Title: Actin-related protein 2/3 complex subunit 4 (Arpc4), Drosophila melanogaster

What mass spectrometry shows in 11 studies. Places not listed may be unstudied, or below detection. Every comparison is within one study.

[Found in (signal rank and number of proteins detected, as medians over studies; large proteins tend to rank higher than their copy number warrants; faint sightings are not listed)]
S2R+ cells	no. 860 of 4200 (1 study)
S2 cells	no. 550 of 1400 (1 study)
S2 cells (Drosophila melanogaster with Cricket paralysis virus)	no. 570 of 1400 (1 study)
midgut	no. 700 of 1900 (2 studies, 490 to 920)
prepupa	no. 2100 of 6900 (1 study)
head	no. 2200 of 5300 (3 studies, 1100 to 2300)
testis	no. 3200 of 5700 (1 study)

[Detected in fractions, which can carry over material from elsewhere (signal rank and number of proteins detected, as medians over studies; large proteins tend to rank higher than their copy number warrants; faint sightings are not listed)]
L2-4 cells, chromatin	no. 220 of 3400 (1 study)
L2-4 cells, soluble nuclear extract	no. 260 of 3800 (1 study)
L2-4 cells, cytoplasm	no. 240 of 3300 (1 study)
L2-4 cells, membranes	no. 320 of 3900 (1 study)
L2-4 cells, final pellet	no. 340 of 3300 (1 study)

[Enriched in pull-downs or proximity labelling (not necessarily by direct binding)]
Myc::Ecd del34 pull-down vs mock [anti-Myc immunoprecipitates from Drosophila melanogaster S2 cells]: 4× (n=4)